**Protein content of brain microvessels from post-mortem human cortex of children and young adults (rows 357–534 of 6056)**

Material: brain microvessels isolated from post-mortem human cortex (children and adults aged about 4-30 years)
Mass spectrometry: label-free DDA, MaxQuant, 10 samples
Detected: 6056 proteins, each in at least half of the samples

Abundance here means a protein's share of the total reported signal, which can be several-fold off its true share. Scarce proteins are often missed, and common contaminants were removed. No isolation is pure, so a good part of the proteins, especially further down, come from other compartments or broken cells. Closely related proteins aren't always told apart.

B-cell receptor-associated protein 31 (BCAP31) | 0.034%, annotated in: endoplasmic reticulum
ADP/ATP translocase 1 (SLC25A4) | 0.034%, annotated in: mitochondrion and membrane
Claudin-5 (CLDN5) | 0.034%, annotated in: cell junction and tight junction
Dynactin subunit 1 (DCTN1) | 0.034%, annotated in: cytoplasm and cytoskeleton
Coatomer subunit alpha (COPA) | 0.034%, annotated in: cytoplasm and Golgi
Creatine kinase U-type, mitochondrial (CKMT1A) | 0.034%, annotated in: mitochondrion
Membrane-associated progesterone receptor component 1 (PGRMC1) | 0.034%, annotated in: microsome membrane and smooth endoplasmic reticulum membrane
ATP synthase F(1) complex subunit gamma, mitochondrial (ATP5F1C) | 0.034%, annotated in: mitochondrion
Alpha-adducin (ADD1) | 0.034%, annotated in: cytoplasm and cytoskeleton
Tropomyosin alpha-4 chain (TPM4) | 0.034%, annotated in: cytoplasm and cytoskeleton
Serpin H1 (SERPINH1) | 0.033%, annotated in: endoplasmic reticulum
Dynamin-2 (DNM2) | 0.033%, annotated in: cytoplasm and cytoskeleton
Ras-related protein Rab-1B (RAB1B) | 0.033%, annotated in: cytoplasm and membrane
Annexin A4 (ANXA4) | 0.033%, annotated in: zymogen granule membrane
Fructose-bisphosphate aldolase A (ALDOA) | 0.033%, annotated in: cytoplasm and myofibril
Junctional cadherin 5-associated protein (JCAD) | 0.032%, annotated in: cell junction and adherens junction
T-complex protein 1 subunit theta (CCT8) | 0.032%, annotated in: cytoplasm and cytoskeleton
Versican core protein (VCAN) | 0.032%, annotated in: secreted and extracellular space
Ras-related protein R-Ras (RRAS) | 0.032%, annotated in: cell membrane
ATP-dependent 6-phosphofructokinase, muscle type (PFKM) | 0.032%, annotated in: cytoplasm
14-3-3 protein beta/alpha (YWHAB) | 0.032%, annotated in: cytoplasm and melanosome
ATP-dependent 6-phosphofructokinase, platelet type (PFKP) | 0.032%, annotated in: cytoplasm
T-complex protein 1 subunit eta (CCT7) | 0.031%, annotated in: cytoplasm
Protein disulfide-isomerase (P4HB) | 0.031%, annotated in: endoplasmic reticulum and melanosome
Electrogenic aspartate/glutamate antiporter SLC25A12, mitochondrial (SLC25A12) | 0.031%, annotated in: mitochondrion
Collagen alpha-5(IV) chain (COL4A5) | 0.031%, annotated in: secreted and extracellular space
ATP synthase peripheral stalk subunit d, mitochondrial (ATP5PD) | 0.031%, annotated in: mitochondrion
Platelet-derived growth factor receptor beta (PDGFRB) | 0.031%, annotated in: cell membrane and cytoplasmic vesicle
Monocarboxylate transporter 1 (SLC16A1) | 0.031%, annotated in: cell membrane and basolateral cell membrane
Synaptopodin-2 (SYNPO2) | 0.03%, annotated in: nucleus and cytoplasm
Carnitine O-palmitoyltransferase 1, liver isoform (CPT1A) | 0.03%, annotated in: mitochondrion
Small ribosomal subunit protein uS11 (RPS14) | 0.03%, annotated in: cytoplasm and nucleus
Complement C1q tumor necrosis factor-related protein 5 (C1QTNF5) | 0.03%, annotated in: secreted
Ras-related protein Rab-3A (RAB3A) | 0.03%, annotated in: cytoplasm and cytosol
NADH dehydrogenase [ubiquinone] 1 alpha subcomplex subunit 9, mitochondrial (NDUFA9) | 0.03%, annotated in: mitochondrion
Atlastin-3 (ATL3) | 0.03%, annotated in: endoplasmic reticulum
Tenascin-R (TNR) | 0.03%, annotated in: secreted and extracellular space
Heterogeneous nuclear ribonucleoprotein L (HNRNPL) | 0.03%, annotated in: nucleus and nucleoplasm
Large ribosomal subunit protein uL1 (RPL10A) | 0.03%, annotated in: cytoplasm
Rho GTPase-activating protein 1 (ARHGAP1) | 0.03%, annotated in: cytoplasm
Neuronal membrane glycoprotein M6-a (GPM6A) | 0.03%, annotated in: cell membrane and cell projection
Microtubule-associated protein 4 (MAP4) | 0.03%, annotated in: cytoplasm and cytoskeleton
Large ribosomal subunit protein uL2 (RPL8) | 0.03%, annotated in: cytoplasm
HLA class I histocompatibility antigen, B alpha chain (HLA-B) | 0.03%, annotated in: cell membrane and endoplasmic reticulum
Ferritin heavy chain (FTH1) | 0.03%, annotated in: cytoplasm and lysosome
Large ribosomal subunit protein uL22 (RPL17) | 0.03%, annotated in: cytoplasm
Liprin-beta-1 (PPFIBP1) | 0.029%, annotated in: cytoplasm and cell cortex
Small ribosomal subunit protein eS8 (RPS8) | 0.029%, annotated in: cytoplasm and membrane
Ras-related protein Rab-6B (RAB6B) | 0.029%, annotated in: Golgi and endoplasmic reticulum
Cingulin-like protein 1 (CGNL1) | 0.029%, annotated in: cell junction and tight junction
Spectrin beta chain, non-erythrocytic 2 (SPTBN2) | 0.029%, annotated in: cytoplasm and cytoskeleton
Dystrophin (DMD) | 0.029%, annotated in: cell membrane and sarcolemma
Large ribosomal subunit protein eL13 (RPL13) | 0.029%, annotated in: cytoplasm
Large ribosomal subunit protein uL6 (RPL9) | 0.029%, annotated in: cytoplasm
Ectonucleoside triphosphate diphosphohydrolase 1 (ENTPD1) | 0.029%, annotated in: membrane and caveola
Serotransferrin (TF) | 0.029%, annotated in: secreted
Flotillin-1 (FLOT1) | 0.029%, annotated in: cell membrane and endosome
Synaptosomal-associated protein 25 (SNAP25) | 0.029%, annotated in: cytoplasm and perinuclear region
Septin-9 (SEPTIN9) | 0.029%, annotated in: cytoplasm and cytoskeleton
Catechol O-methyltransferase (COMT) | 0.028%, annotated in: cytoplasm and cell membrane
Prostaglandin-H2 D-isomerase (PTGDS) | 0.028%, annotated in: rough endoplasmic reticulum and nucleus
V-type proton ATPase 116 kDa subunit a 1 (ATP6V0A1) | 0.028%, annotated in: cytoplasmic vesicle and clathrin-coated vesicle membrane
Talin-2 (TLN2) | 0.028%, annotated in: cytoplasm and cell junction
Glutathione S-transferase 3, mitochondrial (MGST3) | 0.028%, annotated in: mitochondrion
Uveal autoantigen with coiled-coil domains and ankyrin repeats (UACA) | 0.028%, annotated in: nucleus and cytoplasm
Poly [ADP-ribose] polymerase 1 (PARP1) | 0.028%, annotated in: chromosome and nucleus
Guanine nucleotide-binding protein subunit alpha-11 (GNA11) | 0.028%, annotated in: cell membrane and cytoplasm
T-complex protein 1 subunit delta (CCT4) | 0.028%, annotated in: cytoplasm and melanosome
NADH dehydrogenase [ubiquinone] flavoprotein 1, mitochondrial (NDUFV1) | 0.027%, annotated in: mitochondrion
Peroxisomal multifunctional enzyme type 2 (HSD17B4) | 0.027%, annotated in: peroxisome
U5 small nuclear ribonucleoprotein 200 kDa helicase (SNRNP200) | 0.027%, annotated in: nucleus
Sorcin (SRI) | 0.027%, annotated in: cytoplasm and sarcoplasmic reticulum membrane
Paralemmin-1 (PALM) | 0.027%, annotated in: cell membrane and cell projection
Major vault protein (MVP) | 0.027%, annotated in: cytoplasm and nucleus
AP-3 complex subunit delta-1 (AP3D1) | 0.027%, annotated in: cytoplasm and Golgi
Cytochrome c1, heme protein, mitochondrial (CYC1) | 0.027%, annotated in: mitochondrion
X-ray repair cross-complementing protein 5 (XRCC5) | 0.027%, annotated in: nucleus and nucleolus
Beta-1-syntrophin (SNTB1) | 0.027%, annotated in: cell membrane and sarcolemma
14-3-3 protein eta (YWHAH) | 0.027%
Large ribosomal subunit protein uL11 (RPL12) | 0.027%, annotated in: cytoplasm
Caveolin-2 (CAV2) | 0.027%, annotated in: nucleus and cytoplasm
Tubulin beta-6 chain (TUBB6) | 0.027%, annotated in: cytoplasm and cytoskeleton
Leucine-rich PPR motif-containing protein, mitochondrial (LRPPRC) | 0.027%, annotated in: mitochondrion and nucleus
Large ribosomal subunit protein eL18 (RPL18) | 0.027%, annotated in: cytoplasm and cytosol
GTPase IMAP family member 1 (GIMAP1) | 0.027%, annotated in: endoplasmic reticulum and Golgi
Fibulin-5 (FBLN5) | 0.026%, annotated in: secreted and extracellular space
Serine/arginine-rich splicing factor 7 (SRSF7) | 0.026%, annotated in: nucleus and cytoplasm
Serine protease HTRA1 (HTRA1) | 0.026%, annotated in: cell membrane and secreted
LIM and SH3 domain protein 1 (LASP1) | 0.026%, annotated in: cytoplasm and cell cortex
Non-POU domain-containing octamer-binding protein (NONO) | 0.026%, annotated in: nucleus and nucleolus
Ral GTPase-activating protein subunit alpha-1 (RALGAPA1) | 0.026%, annotated in: cytoplasm and nucleus
Cathepsin D (CTSD) | 0.026%, annotated in: lysosome and melanosome
Serine/threonine-protein phosphatase PP1-beta catalytic subunit (PPP1CB) | 0.026%, annotated in: cytoplasm and nucleus
Reticulon-1 (RTN1) | 0.026%, annotated in: endoplasmic reticulum and Golgi
Small ribosomal subunit protein uS7 (RPS5) | 0.026%, annotated in: cytoplasm and nucleus
Large ribosomal subunit protein eL14 (RPL14) | 0.026%, annotated in: cytoplasm
S-adenosylhomocysteine hydrolase-like protein 1 (AHCYL1) | 0.026%, annotated in: endoplasmic reticulum and cytoplasm
Tapasin (TAPBP) | 0.026%, annotated in: endoplasmic reticulum
Sushi domain-containing protein 2 (SUSD2) | 0.026%, annotated in: cell membrane
Small ribosomal subunit protein uS13 (RPS18) | 0.026%, annotated in: cytoplasm
Small ribosomal subunit protein eS7 (RPS7) | 0.025%, annotated in: cytoplasm and cytoskeleton
Methyl-CpG-binding protein 2 (MECP2) | 0.025%, annotated in: nucleus
Contactin-1 (CNTN1) | 0.025%, annotated in: cell membrane
Nucleolin (NCL) | 0.025%, annotated in: nucleus and nucleolus
Cytoskeleton-associated protein 4 (CKAP4) | 0.025%, annotated in: endoplasmic reticulum and cell membrane
Large ribosomal subunit protein uL13 (RPL13A) | 0.025%, annotated in: cytoplasm
Small ribosomal subunit protein eS19 (RPS19) | 0.025%, annotated in: cytoplasm and nucleus
Nicotinamide phosphoribosyltransferase (NAMPT) | 0.025%, annotated in: nucleus and cytoplasm
Sorbin and SH3 domain-containing protein 1 (SORBS1) | 0.025%, annotated in: cell junction and adherens junction
Platelet endothelial cell adhesion molecule (PECAM1) | 0.025%, annotated in: cell membrane and membrane raft
Cytochrome b-c1 complex subunit 8 (UQCRQ) | 0.025%, annotated in: mitochondrion
Interferon-induced GTP-binding protein Mx1 (MX1) | 0.025%, annotated in: cytoplasm and endoplasmic reticulum
Small ribosomal subunit protein eS17 (RPS17) | 0.025%, annotated in: cytoplasm and nucleus
Dynactin subunit 2 (DCTN2) | 0.025%, annotated in: cytoplasm and cytoskeleton
Scavenger receptor class F member 2 (SCARF2) | 0.025%, annotated in: membrane
Flotillin-2 (FLOT2) | 0.024%, annotated in: cell membrane and membrane
ATP synthase F(0) complex subunit g, mitochondrial (ATP5MG) | 0.024%, annotated in: mitochondrion
Ubiquitin carboxyl-terminal hydrolase 5 (USP5) | 0.024%, annotated in: cytoplasm and stress granule
Mitogen-activated protein kinase 1 (MAPK1) | 0.024%, annotated in: cytoplasm and cytoskeleton
Peptidyl-prolyl cis-trans isomerase A (PPIA) | 0.024%, annotated in: cytoplasm and secreted
Collagen alpha-4(IV) chain (COL4A4) | 0.024%, annotated in: secreted and extracellular space
Interleukin enhancer-binding factor 3 (ILF3) | 0.024%, annotated in: nucleus and nucleolus
Tripartite motif-containing protein 2 (TRIM2) | 0.024%, annotated in: cytoplasm
Glucosidase 2 subunit beta (PRKCSH) | 0.024%, annotated in: endoplasmic reticulum
Ras-related protein Rab-7a (RAB7A) | 0.024%, annotated in: cytoplasmic vesicle and phagosome membrane
Small ribosomal subunit protein uS15 (RPS13) | 0.024%, annotated in: cytoplasm and nucleus
Apolipoprotein A-I (APOA1) | 0.024%, annotated in: secreted
Sodium- and chloride-dependent GABA transporter 1 (SLC6A1) | 0.024%, annotated in: cell membrane and presynapse
RNA-binding protein FUS (FUS) | 0.024%, annotated in: nucleus
Protein CutA (CUTA) | 0.024%, detected in 9 of 10
Clathrin light chain A (CLTA) | 0.024%, annotated in: cytoplasmic vesicle membrane and membrane
Annexin A11 (ANXA11) | 0.023%, annotated in: cytoplasm and melanosome
NADH dehydrogenase [ubiquinone] iron-sulfur protein 2, mitochondrial (NDUFS2) | 0.023%, annotated in: mitochondrion
RNA-binding protein 14 (RBM14) | 0.023%, annotated in: nucleus and nucleolus
Very-long-chain 3-oxoacyl-CoA reductase (HSD17B12) | 0.023%, annotated in: endoplasmic reticulum
Hypoxia up-regulated protein 1 (HYOU1) | 0.023%, annotated in: endoplasmic reticulum
Sideroflexin-3 (SFXN3) | 0.023%, annotated in: mitochondrion
Protocadherin-17 (PCDH17) | 0.023%, annotated in: cell membrane
RNA-binding motif protein, X chromosome (RBMX) | 0.023%, annotated in: nucleus
Hemoglobin subunit gamma-1 (HBG1) | 0.023%
Protein phosphatase 3 catalytic subunit alpha (PPP3CA) | 0.023%, annotated in: cytoplasm and cell membrane
Splicing factor 3B subunit 1 (SF3B1) | 0.023%, annotated in: nucleus
Phosphoglycerate mutase 1 (PGAM1) | 0.023%
ATP-dependent RNA helicase DDX3X (DDX3X) | 0.023%, annotated in: cell membrane and nucleus
Myelin-oligodendrocyte glycoprotein (MOG) | 0.023%, annotated in: cell membrane
Vacuolar protein sorting-associated protein 35 (VPS35) | 0.023%, annotated in: cytoplasm and membrane
SUN domain-containing protein 2 (SUN2) | 0.023%, annotated in: nucleus and endosome membrane
Mitochondrial adenyl nucleotide antiporter SLC25A24 (SLC25A24) | 0.022%, annotated in: mitochondrion
Dynamin-3 (DNM3) | 0.022%, annotated in: cytoplasm and cytoskeleton
Protein ERGIC-53 (LMAN1) | 0.022%, annotated in: endoplasmic reticulum and Golgi
Protein PML (PML) | 0.022%, annotated in: nucleus and nucleoplasm
Succinate dehydrogenase [ubiquinone] flavoprotein subunit, mitochondrial (SDHA) | 0.022%, annotated in: mitochondrion
PDZ and LIM domain protein 5 (PDLIM5) | 0.022%, annotated in: postsynaptic density and presynapse
2-oxoglutarate dehydrogenase complex component E1 (OGDH) | 0.022%, annotated in: mitochondrion and nucleus
Polypyrimidine tract-binding protein 1 (PTBP1) | 0.022%, annotated in: nucleus
Transmembrane protein 43 (TMEM43) | 0.022%, annotated in: endoplasmic reticulum and nucleus
Clathrin coat assembly protein AP180 (SNAP91) | 0.022%, annotated in: cell membrane and membrane
Serum paraoxonase/arylesterase 2 (PON2) | 0.022%, annotated in: membrane
Collagen alpha-1(XV) chain (COL15A1) | 0.022%, annotated in: secreted and extracellular space
Inositol 1,4,5-trisphosphate-gated calcium channel ITPR3 (ITPR3) | 0.022%, annotated in: endoplasmic reticulum and cytoplasmic vesicle
Casein kinase II subunit alpha (CSNK2A1) | 0.022%, annotated in: nucleus
Mannosyl-oligosaccharide glucosidase (MOGS) | 0.022%, annotated in: endoplasmic reticulum
Phosphatidylinositol-3-phosphatase SAC1 (SACM1L) | 0.022%, annotated in: endoplasmic reticulum and Golgi
Fatty acid CoA ligase Acsl3 (ACSL3) | 0.022%, annotated in: mitochondrion and peroxisome
Elongation factor 1-alpha 2 (EEF1A2) | 0.022%, annotated in: endoplasmic reticulum
CD9 antigen (CD9) | 0.022%, annotated in: cell membrane and membrane
Receptor expression-enhancing protein 5 (REEP5) | 0.022%, annotated in: endoplasmic reticulum and sarcoplasmic reticulum membrane
Serine/arginine-rich splicing factor 3 (SRSF3) | 0.022%, annotated in: nucleus and cytoplasm
Signal transducer and activator of transcription 3 (STAT3) | 0.022%, annotated in: cytoplasm and nucleus
LEM domain-containing protein 2 (LEMD2) | 0.022%, annotated in: nucleus and cytoplasm
Alpha-centractin (ACTR1A) | 0.022%, annotated in: cytoplasm and cytoskeleton
Adipocyte plasma membrane-associated protein (APMAP) | 0.022%, annotated in: membrane
Interferon-induced transmembrane protein 3 (IFITM3) | 0.022%, annotated in: cell membrane and late endosome membrane
Poly(rC)-binding protein 1 (PCBP1) | 0.022%, annotated in: nucleus and cytoplasm
Protein S100-A10 (S100A10) | 0.021%
Chondroitin sulfate proteoglycan 4 (CSPG4) | 0.021%, annotated in: cell membrane and apical cell membrane
F-actin-capping protein subunit alpha-2 (CAPZA2) | 0.021%
Neurochondrin (NCDN) | 0.021%, annotated in: cytoplasm and cytosol